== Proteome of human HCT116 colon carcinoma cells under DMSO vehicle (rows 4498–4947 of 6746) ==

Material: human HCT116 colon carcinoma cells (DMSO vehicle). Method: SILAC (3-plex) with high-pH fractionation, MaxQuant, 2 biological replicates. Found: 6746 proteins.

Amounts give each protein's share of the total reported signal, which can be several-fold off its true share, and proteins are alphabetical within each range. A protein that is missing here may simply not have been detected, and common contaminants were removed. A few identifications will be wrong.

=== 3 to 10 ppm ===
Gene name	Accession	Protein name
ACAA2	P42765	3-ketoacyl-CoA thiolase, mitochondrial
ACOT11	Q8WXI4	Acyl-coenzyme A thioesterase 11
ADAM15	Q13444	Disintegrin and metalloproteinase domain-containing protein 15
ADAM17	P78536	Disintegrin and metalloproteinase domain-containing protein 17
ADNP2	Q6IQ32	Activity-dependent neuroprotector homeobox protein 2
ADO	Q96SZ5	2-aminoethanethiol dioxygenase
AFF4	Q9UHB7	AF4/FMR2 family member 4
AFTPH	Q6ULP2	Aftiphilin
AGAP3	Q96P47	Arf-GAP with GTPase, ANK repeat and PH domain-containing protein 3
AGPAT1	Q99943	1-acyl-sn-glycerol-3-phosphate acyltransferase alpha
AGPAT2	O15120	1-acyl-sn-glycerol-3-phosphate acyltransferase beta
AKTIP	H3BM79	AKT-interacting protein
ALDH6A1	Q02252	Methylmalonate-semialdehyde/malonate-semialdehyde dehydrogenase [acylating], mitochondrial
ALKBH2	Q6NS38	DNA oxidative demethylase ALKBH2
AMBRA1	Q9C0C7	Activating molecule in BECN1-regulated autophagy protein 1
AMPD3	Q01432	AMP deaminase 3
ANO6	Q4KMQ2	Anoctamin-6
APOOL	Q6UXV4	MICOS complex subunit MIC27
APOOL	A0A087WUX8	MICOS complex subunit
ARHGAP5	Q13017	Rho GTPase-activating protein 5
ASAP1	Q9ULH1	Arf-GAP with SH3 domain, ANK repeat and PH domain-containing protein 1
ASDURF	L0R819	ASNSD1 upstream open reading frame protein
ATF1	P18846	Cyclic AMP-dependent transcription factor ATF-1
ATF7	P17544	Cyclic AMP-dependent transcription factor ATF-7
ATP6V0A2	Q9Y487	V-type proton ATPase 116 kDa subunit a 2
ATPAF2	Q8N5M1	ATP synthase mitochondrial F1 complex assembly factor 2
ATXN3	G3V4U9	Ataxin-3
AVEN	Q9NQS1	Cell death regulator Aven
B3GAT3	O94766	Galactosylgalactosylxylosylprotein 3-beta-glucuronosyltransferase 3
B4GALT5	O43286	Beta-1,4-galactosyltransferase 5
BABAM1	Q9NWV8	BRISC and BRCA1-A complex member 1
BAG1	Q99933	BAG family molecular chaperone regulator 1
BCAS3	Q9H6U6	BCAS3 microtubule associated cell migration factor
BCL2L1	Q07817	Bcl-2-like protein 1
BET1	H7C1N3	Bet1 golgi vesicular membrane trafficking protein
BIRC5	O15392	Baculoviral IAP repeat-containing protein 5
BOD1L1	Q8NFC6	Biorientation of chromosomes in cell division protein 1-like 1
BOLA3	Q53S33	BolA-like protein 3
BRD7	Q9NPI1	Bromodomain-containing protein 7
BRD8	H7C128	Bromodomain-containing protein 8
C17orf75	J9JIC5	Protein Njmu-R1
C19orf25	Q9UFG5	UPF0449 protein C19orf25
C3orf38	Q5JPI3	Uncharacterized protein C3orf38
C5orf24	Q7Z6I8	UPF0461 protein C5orf24
C6orf120	Q7Z4R8	UPF0669 protein C6orf120
CA13	Q8N1Q1	Carbonic anhydrase 13
CAMK1	Q14012	Calcium/calmodulin-dependent protein kinase type 1
CASP2	P42575	Caspase-2
CCNT2	O60583	Cyclin-T2
CCS	J3KNF4	Copper chaperone for superoxide dismutase
CD46	P15529	Membrane cofactor protein
CD58	B1AMW1	CD58 antigen, (Lymphocyte function-associated antigen 3), isoform CRA_c
CDA	P32320	Cytidine deaminase
CDCA3	Q99618	Cell division cycle-associated protein 3
CDCA5	Q96FF9	Sororin
CDCA7L	Q96GN5	Cell division cycle-associated 7-like protein
CEP170B	J3KQR7	
CEP250	Q9BV73	Centrosome-associated protein CEP250
CEP41	Q9BYV8	Centrosomal protein of 41 kDa
CFAP36	B5MCA1	Cilia- and flagella-associated protein 36
CHID1	Q9BWS9	Chitinase domain-containing protein 1
CHM	P24386	Rab proteins geranylgeranyltransferase component A 1
CHMP6	I3L4G8	Charged multivesicular body protein 6
CHTF8	P0CG13	Chromosome transmission fidelity protein 8 homolog
CIAO2A	Q9H5X1	Cytosolic iron-sulfur assembly component 2A
CMTR2	Q8IYT2	Cap-specific mRNA (nucleoside-2'-O-)-methyltransferase 2
CNNM3	Q8NE01	Metal transporter CNNM3
CNOT6	Q9ULM6	CCR4-NOT transcription complex subunit 6
COMMD1	Q8N668	COMM domain-containing protein 1
COMMD5	Q9GZQ3	COMM domain-containing protein 5
COQ6	G3XA86	
COX10	J3KSJ3	Cytochrome c oxidase assembly factor heme A:farnesyltransferase COX10
CPAP	Q9HC77	Centrosomal P4.1-associated protein
CPNE8	E7ENV7	Copine-8
CPVL	Q9H3G5	Probable serine carboxypeptidase CPVL
CRELD2	A6PWM2	Cysteine-rich with EGF-like domain protein 2
CRIPT	Q9P021	Cysteine-rich PDZ-binding protein
CRTC2	Q53ET0	CREB-regulated transcription coactivator 2
CSRP2	F8VQR7	Cysteine and glycine-rich protein 2
CTH	P32929	Cystathionine gamma-lyase
CTNNAL1	Q9UBT7	Alpha-catulin
CTNNBIP1	Q9NSA3	Beta-catenin-interacting protein 1
CWC25	Q9NXE8	Pre-mRNA-splicing factor CWC25 homolog
CXorf38	Q8TB03	Uncharacterized protein CXorf38
CYB5R2	E9PMI2	NADH-cytochrome b5 reductase 2
CYFIP2	E7EVJ5	Cytoplasmic FMR1-interacting protein 2
DCAF16	Q9NXF7	DDB1- and CUL4-associated factor 16
DEGS1	O15121	Sphingolipid delta(4)-desaturase DES1
DESI1	Q6ICB0	Desumoylating isopeptidase 1
DHRS4	Q9BTZ2	Dehydrogenase/reductase SDR family member 4
DKFZp686H0575	Q6MZZ4	ETS-related transcription factor Elf-1
DPH1	I3L1H5	Diphthamide biosynthesis protein 1
DPH7	Q9BTV6	Diphthine methyltransferase
DUS1L	Q6P1R4	tRNA-dihydrouridine(16/17) synthase [NAD(P)(+)]-like
DYM	Q7RTS9	Dymeclin
ECE2	O60344	Endothelin-converting enzyme 2
EEF2K	O00418	Eukaryotic elongation factor 2 kinase
EHBP1	Q8NDI1	EH domain-binding protein 1
ELF1	P32519	ETS-related transcription factor Elf-1
EP300	Q09472	Histone acetyltransferase p300
ERF	P50548	ETS domain-containing transcription factor ERF
ERG28	Q9UKR5	Ergosterol biosynthetic protein 28 homolog
ERICH1	E5RHA3	Glutamate-rich protein 1
ERLEC1	Q96DZ1	Endoplasmic reticulum lectin 1
ESPL1	Q14674	Separin
ESPN	B1AK53	Espin
ESS2	Q96DF8	Splicing factor ESS-2 homolog
EXOC6B	Q9Y2D4	Exocyst complex component 6B
EXOG	Q9Y2C4	Nuclease EXOG, mitochondrial
EXT2	Q93063	Exostosin-2
EXTL2	Q9UBQ6	Exostosin-like 2
FADS1	O60427	Acyl-CoA (8-3)-desaturase
FAHD2A	Q96GK7	Oxaloacetate tautomerase FAHD2A, mitochondrial
FAM107B	C9J3Q3	Protein FAM107B
FAM111A	Q96PZ2	Serine protease FAM111A
FAM133B	G3XAI9	Family with sequence similarity 133 member B
FAM21A	F8W7U3	WASH complex subunit FAM21A
FAM83B	Q5T0W9	Protein FAM83B
FAM83G	A6ND36	Protein FAM83G
FANCA	O15360	Fanconi anemia group A protein
FARP1	Q9Y4F1	FERM, ARHGEF and pleckstrin domain-containing protein 1
FARS2	O95363	Phenylalanine--tRNA ligase, mitochondrial
FBXO28	Q9NVF7	F-box only protein 28
FLVCR1	Q9Y5Y0	Choline/ethanolamine transporter FLVCR1
FNBP1	H0Y7W6	Formin-binding protein 1
FNBP1L	Q5T0N5	Formin-binding protein 1-like
FNBP4	Q8N3X1	Formin-binding protein 4
FNTB	P49356	Protein farnesyltransferase subunit beta
FRRS1	Q6ZNA5	Ferric-chelate reductase 1
FYTTD1	Q96QD9	UAP56-interacting factor
GATD1	Q8NB37	Glutamine amidotransferase-like class 1 domain-containing protein 1
GCC1	Q96CN9	GRIP and coiled-coil domain-containing protein 1
GCC2	Q8IWJ2	GRIP and coiled-coil domain-containing protein 2
GCFC2	P16383	Intron Large complex component GCFC2
GEMIN2	H0YDP6	Gem-associated protein 2
GEMIN7	Q9H840	Gem-associated protein 7
GGA2	Q9UJY4	ADP-ribosylation factor-binding protein GGA2
GGCX	P38435	Vitamin K-dependent gamma-carboxylase
GLRX	P35754	Glutaredoxin-1
GMEB1	Q9Y692	Glucocorticoid modulatory element-binding protein 1
GMNN	E2QRF9	Geminin
GOLGA5	Q8TBA6	Golgin subfamily A member 5
GON4L	Q3T8J9	GON-4-like protein
GPAT2	E9PE95	Glycerol-3-phosphate acyltransferase 2, mitochondrial
GPATCH1	Q9BRR8	G patch domain-containing protein 1
GTF2A2	H0YK39	Transcription initiation factor IIA subunit 2
GTPBP3	Q969Y2	5-taurinomethyluridine-[tRNA] synthase subunit GTPB3, mitochondrial
GTPBP6	O43824	Putative GTP-binding protein 6
GTSE1	Q9NYZ3	G2 and S phase-expressed protein 1
HACL1	Q9UJ83	2-hydroxyacyl-CoA lyase 1
HAUS1	Q96CS2	HAUS augmin-like complex subunit 1
HAUS4	Q9H6D7	HAUS augmin-like complex subunit 4
HAX1	O00165	HCLS1-associated protein X-1
HDAC6	Q9UBN7	Protein deacetylase HDAC6
HEATR5B	Q9P2D3	HEAT repeat-containing protein 5B
HELZ2	Q9BYK8	3'-5' exoribonuclease HELZ2
HERPUD1	Q15011	Homocysteine-responsive endoplasmic reticulum-resident ubiquitin-like domain member 1 protein
HID1	Q8IV36	Protein HID1
HMGCR	P04035	3-hydroxy-3-methylglutaryl-coenzyme A reductase
HMGN4	O00479	High mobility group nucleosome-binding domain-containing protein 4
HMGN5	Q5JSK7	High mobility group nucleosome-binding domain-containing protein 5
HSCB	Q8IWL3	Iron-sulfur cluster co-chaperone protein HscB
HSP90AA5P	Q58FG0	Putative heat shock protein HSP 90-alpha A5
IAH1	H7C5G1	Isoamyl acetate-hydrolyzing esterase 1 homolog
ICAM1	P05362	Intercellular adhesion molecule 1
ICMT	O60725	Protein-S-isoprenylcysteine O-methyltransferase
ID1	P41134	DNA-binding protein inhibitor ID-1
IFT27	H0Y6C7	Intraflagellar transport protein 27 homolog
INO80	Q9ULG1	Chromatin-remodeling ATPase INO80
INPPL1	O15357	Phosphatidylinositol 3,4,5-trisphosphate 5-phosphatase 2
ISCA2	Q86U28	Iron-sulfur cluster assembly 2 homolog, mitochondrial
ISG20L2	Q9H9L3	Interferon-stimulated 20 kDa exonuclease-like 2
KANK2	Q63ZY3	KN motif and ankyrin repeat domain-containing protein 2
KANSL2	H0YIQ8	KAT8 regulatory NSL complex subunit 2
KATNA1	O75449	Katanin p60 ATPase-containing subunit A1
KATNB1	Q9BVA0	Katanin p80 WD40 repeat-containing subunit B1
KCTD10	Q9H3F6	BTB/POZ domain-containing adapter for CUL3-mediated RhoA degradation protein 3
KDELR1	P24390	ER lumen protein-retaining receptor 1
KDF1	Q8NAX2	Keratinocyte differentiation factor 1
KHDC4	Q7Z7F0	KH homology domain-containing protein 4
KIF18B	Q86Y91	Kinesin-like protein KIF18B
KIF20B	Q96Q89	Kinesin-like protein KIF20B
KIF3A	Q9Y496	Kinesin-like protein KIF3A
KIF3B	O15066	Kinesin-like protein KIF3B
KNTC1	P50748	Kinetochore-associated protein 1
KXD1	M0QXN9	KxDL motif-containing protein 1
LAMTOR4	Q0VGL1	Ragulator complex protein LAMTOR4
LDAH	Q9H6V9	Lipid droplet-associated hydrolase
LENG1	Q96BZ8	Leukocyte receptor cluster member 1
LPCAT4	Q643R3	Lysophospholipid acyltransferase LPCAT4
LRCH1	Q9Y2L9	Leucine-rich repeat and calponin homology domain-containing protein 1
LRIF1	Q5T3J3	Ligand-dependent nuclear receptor-interacting factor 1
LRRC20	Q8TCA0	Leucine-rich repeat-containing protein 20
MAGED1	Q9Y5V3	Melanoma-associated antigen D1
MANBA	O00462	Beta-mannosidase
MAP3K4	J3KNB8	Mitogen-activated protein kinase kinase kinase 4
MAP4K2	Q12851	Mitogen-activated protein kinase kinase kinase kinase 2
MAPK9	P45984	Mitogen-activated protein kinase 9
MARK3	P27448	MAP/microtubule affinity-regulating kinase 3
MBLAC2	Q68D91	Acyl-coenzyme A thioesterase MBLAC2
MBP	P02686	Myelin basic protein
MCM3AP	O60318	Germinal-center associated nuclear protein
MCRIP1	I3L2L5	MAPK regulated corepressor interacting protein 1
MEAK7	Q6P9B6	MTOR-associated protein MEAK7
MED13	Q9UHV7	Mediator of RNA polymerase II transcription subunit 13
MED30	Q96HR3	Mediator of RNA polymerase II transcription subunit 30
MEF2D	Q14814	Myocyte-specific enhancer factor 2D
MEN1	E7EN32	Menin
METTL2A	Q96IZ6	tRNA N(3)-cytidine methyltransferase METTL2A
METTL2B	Q6P1Q9	tRNA N(3)-cytidine methyltransferase METTL2B
MFN1	Q8IWA4	Mitofusin-1
MGAT2	Q10469	Alpha-1,6-mannosyl-glycoprotein 2-beta-N-acetylglucosaminyltransferase
MMS22L	E2QRD4	Protein MMS22-like
MOSPD1	Q9UJG1	Motile sperm domain-containing protein 1
MPDU1	J3QS48	Mannose-P-dolichol utilization defect 1 protein
MPG	A2IDA3	DNA-3-methyladenine glycosylase
MRPL36	Q9P0J6	Large ribosomal subunit protein bL36m
MSI1	O43347	RNA-binding protein Musashi homolog 1
MSRA	Q9UJ68	Mitochondrial peptide methionine sulfoxide reductase
MT-ND4	P03905	NADH-ubiquinone oxidoreductase chain 4
MTARC2	Q969Z3	Mitochondrial amidoxime reducing component 2
MTG2	Q9H4K7	Mitochondrial ribosome-associated GTPase 2
MTMR12	Q9C0I1	Myotubularin-related protein 12
MTX3	Q5HYI7	Metaxin-3
MYO19	Q96H55	Unconventional myosin-XIX
MZT2A	Q6P582	Mitotic-spindle organizing protein 2A
MZT2B	B8ZZ87	Mitotic spindle organizing protein 2B
NAA38	Q9BRA0	N-alpha-acetyltransferase 38, NatC auxiliary subunit
NARF	Q9UHQ1	Nuclear prelamin A recognition factor
NAT14	Q8WUY8	Probable N-acetyltransferase 14
NAV1	Q8NEY1	Neuron navigator 1
NCAPH2	Q6IBW4	Condensin-2 complex subunit H2
NCKIPSD	Q9NZQ3	NCK-interacting protein with SH3 domain
NCS1	P62166	Neuronal calcium sensor 1
NDUFB7	P17568	NADH dehydrogenase [ubiquinone] 1 beta subcomplex subunit 7
NEDD4	P46934	E3 ubiquitin-protein ligase NEDD4
NEIL2	Q969S2	Endonuclease 8-like 2
NFKBIB	I3L4X3	NF-kappa-B inhibitor beta
NFYB	F8VSL3	Nuclear transcription factor Y subunit beta
NHSL1	Q5SYE7	NHS-like protein 1
NIPSNAP3A	Q9UFN0	Protein NipSnap homolog 3A
NKIRAS1	G5E9P3	NF-kappa-B inhibitor-interacting Ras-like protein 1
NMNAT1	Q9HAN9	Nicotinamide/nicotinic acid mononucleotide adenylyltransferase 1
NOCT	Q9UK39	Nocturnin
NOS1AP	O75052	Carboxyl-terminal PDZ ligand of neuronal nitric oxide synthase protein
NRF1	Q16656	Nuclear respiratory factor 1
NSMAF	Q92636	Protein FAN
NSMCE2	E5RFJ1	E3 SUMO-protein ligase NSE2
NSUN6	Q8TEA1	tRNA (cytosine(72)-C(5))-methyltransferase NSUN6
NT5C3B	Q969T7	7-methylguanosine phosphate-specific 5'-nucleotidase
NTSR1	P30989	Neurotensin receptor type 1
NUDT16	Q96DE0	U8 snoRNA-decapping enzyme
NYNRIN	Q9P2P1	Protein NYNRIN
ORC6	Q9Y5N6	Origin recognition complex subunit 6
OSGEP	Q9NPF4	tRNA N6-adenosine threonylcarbamoyltransferase
P4HTM	Q9NXG6	Transmembrane prolyl 4-hydroxylase
PAK6	Q9NQU5	Serine/threonine-protein kinase PAK 6
PARD3	Q8TEW0	Partitioning defective 3 homolog
PDE6D	O43924	Retinal rod rhodopsin-sensitive cGMP 3',5'-cyclic phosphodiesterase subunit delta
PDLIM2	Q96JY6	PDZ and LIM domain protein 2
PDLIM3	Q53GG5	PDZ and LIM domain protein 3
PDZD11	Q5EBL8	PDZ domain-containing protein 11
PHF8	Q9UPP1	Histone lysine demethylase PHF8
PIGG	E7EWV1	GPI ethanolamine phosphate transferase 2
PIGU	Q9H490	GPI-anchor transamidase component PIGU
PIP4K2B	P78356	Phosphatidylinositol 5-phosphate 4-kinase type-2 beta
PIP5K1A	Q99755	Phosphatidylinositol 4-phosphate 5-kinase type-1 alpha
PKN3	Q6P5Z2	Serine/threonine-protein kinase N3
PLCH1	Q4KWH8	1-phosphatidylinositol 4,5-bisphosphate phosphodiesterase eta-1
PMF1	Q6P1K2	Polyamine-modulated factor 1
PNISR	Q8TF01	Arginine/serine-rich protein PNISR
PNKD	Q8N490	Probable thioesterase PNKD
POLD3	Q15054	DNA polymerase delta subunit 3
POLG2	Q9UHN1	DNA polymerase subunit gamma-2
POLR3F	Q9H1D9	DNA-directed RNA polymerase III subunit RPC6
POP5	Q969H6	Ribonuclease P/MRP protein subunit POP5
PPIC	P45877	Peptidyl-prolyl cis-trans isomerase C
PPP4R3B	Q5MIZ7	Serine/threonine-protein phosphatase 4 regulatory subunit 3B
PPRC1	E7EVG6	Peroxisome proliferator-activated receptor gamma coactivator-related protein 1
PROM1	O43490	Prominin-1
PRXL2B	Q8TBF2	Prostamide/prostaglandin F synthase
PTGR3	Q8N4Q0	Prostaglandin reductase 3
RAB12	Q6IQ22	Ras-related protein Rab-12
RAB31	Q13636	Ras-related protein Rab-31
RAB38	P57729	Ras-related protein Rab-38
RAB3A	P20336	Ras-related protein Rab-3A
RABL3	Q5HYI8	Rab-like protein 3
RAD1	O60671	Cell cycle checkpoint protein RAD1
RAD51	Q06609	DNA repair protein RAD51 homolog 1
RAD51AP1	Q96B01	RAD51-associated protein 1
RANBP6	O60518	Ran-binding protein 6
RAP2C	Q9Y3L5	Ras-related protein Rap-2c
RAPH1	Q70E73	Ras-associated and pleckstrin homology domains-containing protein 1
RARS2	Q5T160	Probable arginine--tRNA ligase, mitochondrial
RBM38	F6VZ39	RNA-binding protein 38
RBM45	Q8IUH3	RNA-binding protein 45
RBMS2	Q15434	RNA-binding motif, single-stranded-interacting protein 2
RDH14	Q9HBH5	Retinol dehydrogenase 14
RECQL4	O94761	ATP-dependent DNA helicase Q4
RECQL5	O94762	ATP-dependent DNA helicase Q5
RELL1	D6RBN9	RELT-like protein 1
REPIN1	C9JZE3	Replication initiator 1
RETREG2	Q8NC44	Reticulophagy regulator 2
RFT1	C9JP01	Protein RFT1 homolog
RGPD3	A6NKT7	RanBP2-like and GRIP domain-containing protein 3
RICTOR	Q6R327	Rapamycin-insensitive companion of mTOR
RIMOC1	A6NDU8	RAB7A-interacting MON1-CCZ1 complex subunit 1
RIOX1	Q9H6W3	Ribosomal oxygenase 1
RNASEH2B	Q5TBB1	Ribonuclease H2 subunit B
RNF138	Q8WVD3	E3 ubiquitin-protein ligase RNF138
RNF169	Q8NCN4	E3 ubiquitin-protein ligase RNF169
RP2	O75695	Protein XRP2
RPS6KA5	O75582	Ribosomal protein S6 kinase alpha-5
RPUSD4	Q96CM3	Pseudouridylate synthase RPUSD4, mitochondrial
RSBN1L	Q6PCB5	Lysine-specific demethylase RSBN1L
RWDD4	K4DI92	RWD domain containing 4A
RYBP	Q8N488	RING1 and YY1-binding protein
SAMD9	Q5K651	Sterile alpha motif domain-containing protein 9
SAP130	Q9H0E3	Histone deacetylase complex subunit SAP130
SAPCD2	Q86UD0	Suppressor APC domain-containing protein 2
SCOC	Q9UIL1	Short coiled-coil protein
SDC4	P31431	Syndecan-4
SDHAF3	Q9NRP4	Succinate dehydrogenase assembly factor 3, mitochondrial
SDHD	O14521	Succinate dehydrogenase [ubiquinone] cytochrome b small subunit, mitochondrial
SDR39U1	Q9NRG7	Epimerase family protein SDR39U1
SEC61G	P60059	Protein transport protein Sec61 subunit gamma
SETD1A	O15047	Histone-lysine N-methyltransferase SETD1A
SETD2	Q9BYW2	Histone-lysine N-methyltransferase SETD2
SEZ6L2	Q6UXD5	Seizure 6-like protein 2
SGPP1	Q9BX95	Sphingosine-1-phosphate phosphatase 1
SH2D3A	Q9BRG2	SH2 domain-containing protein 3A
SIAE	Q9HAT2	Sialate O-acetylesterase
SIPA1	Q96FS4	Signal-induced proliferation-associated protein 1
SKA2	Q8WVK7	Spindle and kinetochore-associated protein 2
SLC30A5	Q8TAD4	Proton-coupled zinc antiporter SLC30A5
SLC37A4	U3KPU7	Glucose-6-phosphate translocase
SLC39A10	Q9ULF5	Zinc transporter ZIP10
SLC39A6	Q13433	Zinc transporter ZIP6
SLC44A1	Q8WWI5	Choline transporter-like protein 1
SLC5A6	Q9Y289	Sodium-dependent multivitamin transporter
SLC7A6	Q92536	Y+L amino acid transporter 2
SMAD5	Q99717	Mothers against decapentaplegic homolog 5
SMG5	Q9UPR3	Nonsense-mediated mRNA decay factor SMG5
SMIM12	Q96EX1	Small integral membrane protein 12
SMTN	P53814	Smoothelin
SPAG1	Q07617	Sperm-associated antigen 1
SPG7	Q9UQ90	Mitochondrial inner membrane m-AAA protease component paraplegin
SRCAP	Q6ZRS2	Helicase SRCAP
SS18	J3KRP6	Protein SSXT
STAT6	P42226	Signal transducer and activator of transcription 6
STEEP1	Q9H5V9	STING ER exit protein
STK38L	Q9Y2H1	Serine/threonine-protein kinase 38-like
STX3	F8W9Y0	
STX4	Q12846	Syntaxin-4
SURF2	Q15527	Surfeit locus protein 2
SVIL	O95425	Supervillin
SYK	P43405	Tyrosine-protein kinase SYK
TAB2	Q9NYJ8	TGF-beta-activated kinase 1 and MAP3K7-binding protein 2
TACC2	O95359	Transforming acidic coiled-coil-containing protein 2
TADA1	Q96BN2	Transcriptional adapter 1
TADA3	O75528	Transcriptional adapter 3
TAF12	Q16514	Transcription initiation factor TFIID subunit 12
TAF6L	Q9Y6J9	TAF6-like RNA polymerase II p300/CBP-associated factor-associated factor 65 kDa subunit 6L
TAF7	Q15545	Transcription initiation factor TFIID subunit 7
TAOK3	Q9H2K8	Serine/threonine-protein kinase TAO3
TAP2	Q03519	Antigen peptide transporter 2
TAPBP	O15533	Tapasin
TBC1D2	Q9BYX2	TBC1 domain family member 2A
TBC1D23	Q9NUY8	TBC1 domain family member 23
TBC1D8B	J3KN75	TBC1 domain family member 8B
TBP	Q32MN6	TATA-box-binding protein
TBPL1	P62380	TATA box-binding protein-like 1
TCF12	Q99081	Transcription factor 12
TCF3	P15923	Transcription factor E2-alpha
TEFM	Q96QE5	Transcription elongation factor, mitochondrial
THAP12	O43422	52 kDa repressor of the inhibitor of the protein kinase
THNSL1	Q8IYQ7	Threonine synthase-like 1
THOC7	Q6I9Y2	THO complex subunit 7
TIFA	Q96CG3	TRAF-interacting protein with FHA domain-containing protein A
TIMM17B	O60830	Mitochondrial import inner membrane translocase subunit Tim17-B
TIMM29	Q9BSF4	Mitochondrial import inner membrane translocase subunit Tim29
TLE3	Q04726	Transducin-like enhancer protein 3
TLK1	Q9UKI8	Serine/threonine-protein kinase tousled-like 1
TMBIM1	C9JEN3	Protein lifeguard 3
TMBIM6	F8W1G3	Bax inhibitor 1
TMEM106B	Q9NUM4	Transmembrane protein 106B
TMEM131	Q92545	Transmembrane protein 131
TMEM138	J3QSZ6	Transmembrane protein 138
TMEM160	Q9NX00	Transmembrane protein 160
TMEM230	Q5JWB9	Transmembrane protein 230
TMEM245	Q9H330	Transmembrane protein 245
TMEM30A	Q9NV96	Cell cycle control protein 50A
TMEM38B	Q9NVV0	Trimeric intracellular cation channel type B
TMEM97	J3KT68	Transmembrane protein 97
TMUB1	C9JE12	Transmembrane and ubiquitin-like domain-containing protein 1
TMUB2	Q71RG4	Transmembrane and ubiquitin-like domain-containing protein 2
TNFAIP2	Q03169	Tumor necrosis factor alpha-induced protein 2
TNK1	Q13470	Non-receptor tyrosine-protein kinase TNK1
TNS4	Q8IZW8	Tensin-4
TPBG	Q13641	Trophoblast glycoprotein
TPM1	P09493	Tropomyosin alpha-1 chain
TRABD	Q9H4I3	TraB domain-containing protein
TRAF6	Q9Y4K3	TNF receptor-associated factor 6
TRAPPC1	Q9Y5R8	Trafficking protein particle complex subunit 1
TRIM16	B3KP96	Tripartite motif-containing protein 16
TRIM24	O15164	Transcription intermediary factor 1-alpha
TRIM36	E9PBG3	E3 ubiquitin-protein ligase TRIM36
TRIT1	Q9H3H1	tRNA dimethylallyltransferase
TRMU	O75648	Mitochondrial tRNA-specific 2-thiouridylase 1
TRPC4AP	Q8TEL6	Short transient receptor potential channel 4-associated protein
TSC2	P49815	Tuberin
TTC38	Q5R3I4	Tetratricopeptide repeat protein 38
TTK	P33981	Dual specificity protein kinase TTK
TUSC2	O75896	Tumor suppressor candidate 2
TXNDC9	O14530	Thioredoxin domain-containing protein 9
UBAP1	Q9NZ09	Ubiquitin-associated protein 1
ULBP3	Q9BZM4	UL16-binding protein 3
URM1	Q9BTM9	Ubiquitin-related modifier 1
USF2	Q15853	Upstream stimulatory factor 2
USP16	Q9Y5T5	Ubiquitin carboxyl-terminal hydrolase 16
USP33	Q8TEY7	Ubiquitin carboxyl-terminal hydrolase 33
USP4	Q13107	Ubiquitin carboxyl-terminal hydrolase 4
UXS1	Q8NBZ7	UDP-glucuronic acid decarboxylase 1
VCAN	D6RGZ6	Versican core protein
VKORC1L1	Q8N0U8	Vitamin K epoxide reductase complex subunit 1-like protein 1
VPS37A	Q8NEZ2	Vacuolar protein sorting-associated protein 37A
VPS50	Q96JG6	Syndetin
VRK3	Q8IV63	Serine/threonine-protein kinase VRK3
WDR4	P57081	tRNA (guanine-N(7)-)-methyltransferase non-catalytic subunit WDR4
WDR41	Q9HAD4	WD repeat-containing protein 41
WIPF2	Q8TF74	WAS/WASL-interacting protein family member 2
WIPI2	Q9Y4P8	WD repeat domain phosphoinositide-interacting protein 2
WRN	Q14191	Bifunctional 3'-5' exonuclease/ATP-dependent helicase WRN
WWP2	O00308	NEDD4-like E3 ubiquitin-protein ligase WWP2
XIAP	P98170	E3 ubiquitin-protein ligase XIAP
YBEY	P58557	Endoribonuclease YbeY
YEATS4	F8W1B9	YEATS domain-containing protein 4
ZC3HAV1L	Q96H79	Zinc finger CCCH-type antiviral protein 1-like
ZCCHC9	Q8N567	Zinc finger CCHC domain-containing protein 9
ZCRB1	Q8TBF4	Zinc finger CCHC-type and RNA-binding motif-containing protein 1
ZDHHC6	Q9H6R6	Palmitoyltransferase ZDHHC6
ZNF121	P58317	Zinc finger protein 121
ZNF143	P52747	Zinc finger protein 143
ZNF644	Q9H582	Zinc finger protein 644
ZNF687	Q8N1G0	Zinc finger protein 687
ZNF761	Q86XN6	Zinc finger protein 761
ZNHIT3	Q15649	Zinc finger HIT domain-containing protein 3
ZWILCH	Q9H900	Protein zwilch homolog
ZWINT	O95229	Outer kinetochore KNL1 complex subunit ZWINT
ZYG11B	Q9C0D3	Protein zyg-11 homolog B